PF3D7_0111400 (Uncharacterized protein), Plasmodium falciparum

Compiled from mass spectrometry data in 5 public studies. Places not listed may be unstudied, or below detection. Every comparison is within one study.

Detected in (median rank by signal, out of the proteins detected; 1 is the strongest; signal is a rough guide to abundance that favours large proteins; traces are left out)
- gametocytes [#1000 of 4300 (1 study)]
- cultured cells [#1900 of 3800 (2 studies)]
- asexual blood stage (Plasmodium falciparum with Homo sapiens) [#2400 of 5900 (1 study)]
- cultured cells (Plasmodium falciparum with Homo sapiens) [#1700 of 2600 (1 study)]

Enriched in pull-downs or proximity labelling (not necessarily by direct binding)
- SPM3-BirA*-GFP pull-down vs parental control pull-down, in streptavidin pull-downs from Plasmodium falciparum 3D7-iGP stage III gametocytes grown in human erythrocytes: 3.3x (n=3)